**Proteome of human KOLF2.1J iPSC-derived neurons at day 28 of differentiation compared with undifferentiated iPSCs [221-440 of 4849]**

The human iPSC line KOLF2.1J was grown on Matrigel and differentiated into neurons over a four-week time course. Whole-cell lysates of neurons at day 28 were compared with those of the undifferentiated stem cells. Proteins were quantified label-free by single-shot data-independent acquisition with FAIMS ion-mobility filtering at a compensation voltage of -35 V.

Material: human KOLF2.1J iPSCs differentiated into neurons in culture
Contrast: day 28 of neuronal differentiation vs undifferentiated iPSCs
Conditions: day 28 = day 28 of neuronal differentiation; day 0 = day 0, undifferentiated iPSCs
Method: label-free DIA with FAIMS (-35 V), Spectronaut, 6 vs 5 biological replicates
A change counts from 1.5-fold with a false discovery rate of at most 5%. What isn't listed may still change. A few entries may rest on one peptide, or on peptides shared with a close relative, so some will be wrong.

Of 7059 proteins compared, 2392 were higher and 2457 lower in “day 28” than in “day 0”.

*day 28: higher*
Gene	Fold	Replicates agreeing
NECAB2	130x	6/6
NAPB	130x	6/6
ABCG1	130x	6/6
TAGLN3	130x	6/6
DNAJC6	120x	6/6
CNTN1	120x	6/6
GAP43	120x	6/6
NEFM	120x	6/6
RUFY3	120x	6/6
SCAMP5	120x	6/6
THUMPD2	110x	3/3
SLC4A8	110x	6/6
MAP6	100x	6/6
THSD7A	100x	6/6
SPOCK1	100x	6/6
DPYS	99x	6/6
GNAZ	97x	6/6
BRSK1	96x	6/6
PALM	96x	6/6
TMEM163	94x	6/6
PITPNM2	91x	6/6
CNTN2	90x	6/6
NCAM2	90x	6/6
STX1B	89x	6/6
ARHGAP11A	89x	6/6
STX1A	86x	6/6
FSD1L	85x	6/6
ITGA9	81x	6/6
MTCL3	80x	6/6
CADPS	75x	6/6
PCDH9	72x	6/6
GDAP1L1	72x	6/6
PAK3	69x	6/6
NRXN2	68x	6/6
SLC8A1	67x	6/6
NRCAM	66x	6/6
HSPA12A	65x	6/6
SYNJ1	65x	6/6
DPYSL4	64x	6/6
RET	63x	6/6
PLCL1	63x	6/6
UNC5C	63x	6/6
ATP8A1	61x	6/6
SEPTIN5	61x	6/6
B3GAT2	61x	6/6
NEGR1	58x	6/6
XKR7	57x	6/6
TANC2	57x	6/6
CTNND2	57x	6/6
L1CAM	57x	6/6
SPOCK3	56x	6/6
ANK2	55x	6/6
MAP2	55x	6/6
LSAMP	54x	6/6
LGI4	54x	2/2

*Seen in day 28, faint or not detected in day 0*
Gene name	Replicates detected
CAMK1D	6/6
SCD5	5/6
SVIP	6/6
VPS9D1	6/6
RNF24	6/6
GDPD5	6/6
ADGRG1	6/6
ELAPOR1	6/6
GLRA2	6/6
TAFA2	6/6
CACNA1B	6/6
RAPGEF4	6/6
CUEDC1	6/6
ST8SIA2	6/6
SYBU	6/6
MATCAP1	6/6
NTNG2	6/6
LMTK3	6/6
ASIC4	6/6
UPB1	6/6
MAP1LC3A	6/6
MMP24	6/6
PLEKHD1	6/6
CDH10	5/6
SRRM4	6/6
PRSS12	6/6
LRRTM3	6/6
SLC8A3	6/6
CNTN6	6/6
MEGF9	6/6
CA10	6/6
CDH6	6/6
FAXC	6/6
DYRK1B	6/6
ADCY1	6/6
ARL10	6/6
PTPRR	6/6
SLC22A23	6/6
MACROD2	6/6
PLPPR4	6/6
USP30	6/6
PRRT2	6/6
OLFM3	6/6
THSD7B	6/6
FLRT3	6/6
TRPM3	5/6
MFSD6	5/6
PDE4D	6/6
KCNH7	6/6
HYCC2	6/6
AMIGO1	6/6
ABHD17C	6/6
GABBR2	6/6
NYAP1	6/6
ICA1L	6/6

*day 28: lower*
Gene	Fold	Replicates agreeing
NID1	17x	6/6
MCM4	16x	6/6
L1TD1	16x	4/4
MCM6	16x	6/6
JADE3	16x	3/3
MAD2L1	16x	6/6
GPATCH4	15x	6/6
TLN1	15x	6/6
HK2	15x	6/6
VIL1	15x	2/2
CDK2	15x	6/6
KIFC1	15x	6/6
LARP4	15x	5/5
FHL2	14x	6/6
COL4A2	14x	3/3
PTBP1	14x	6/6
NUSAP1	14x	3/3
KRI1	14x	4/4
MCM2	14x	6/6
PRMT2	14x	5/5
NCAPD2	13x	6/6
LAMB2	13x	4/4
TCF3	13x	5/5
ZNF483	13x	4/4
NASP	13x	6/6
RIOX2	13x	5/5
ZNF593	13x	3/3
IPO4	13x	6/6
WDHD1	13x	4/4
NPM3	13x	6/6
CHTF18	13x	6/6
MCM7	13x	6/6
IGFBP2	13x	5/5
SKP2	13x	2/2
NOTCH3	13x	3/3
ISLR2	13x	6/6
SPOUT1	13x	5/5
ZWILCH	12x	5/5
ANXA3	12x	6/6
PGAP6	12x	2/2
POLA1	12x	5/5
KPNA2	12x	6/6
RCC2	12x	6/6
CDK4	12x	5/5
SERPINH1	12x	6/6
RIF1	12x	5/5
ENPP1	12x	2/2
NQO1	12x	6/6
GINS1	12x	5/5
PUS7	11x	6/6
TCN2	11x	3/3
TSR1	11x	6/6
MTA3	11x	6/6
TMT1A	11x	4/4
RRBP1	11x	6/6

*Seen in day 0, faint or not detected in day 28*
Gene name	Replicates detected
MAP7D3	5/5
FHOD1	5/5
CENATAC	5/5
PCLAF	5/5
FBLN1	5/5
MMP14	5/5
ASF1B	5/5
NEDD1	5/5
PAGR1	5/5
CDC6	5/5
DPPA2	5/5
ZSCAN10	5/5
ESF1	5/5
JPH1	5/5
VWA1	5/5
LAD1	5/5
DESI2	5/5
ZIC5	5/5
TWSG1	5/5
SIX4	5/5
FBXO5	5/5
CRYM	5/5
PLS1	5/5
HDAC7	5/5
AEN	5/5
OIP5	5/5
ZNF347	5/5
TRIM47	5/5
ZNF268	5/5
WDR62	5/5
CCNH	5/5
GOLPH3L	5/5
RACGAP1	5/5
RRP36	5/5
CHDH	5/5
UNC93B1	5/5
POLD3	5/5
SPTY2D1	5/5
DNAJC1	5/5
SLC39A14	5/5
ISG15	5/5
LRAT	5/5
ZNF121	5/5
STOM	5/5
CD74	5/5
PPP2R5A	5/5
CEBPE	5/5
ECT2	5/5
MUTYH	5/5
TSR2	5/5
RAB25	5/5
TCF7L2	5/5
KNSTRN	5/5
GINS2	5/5
CDCA7	5/5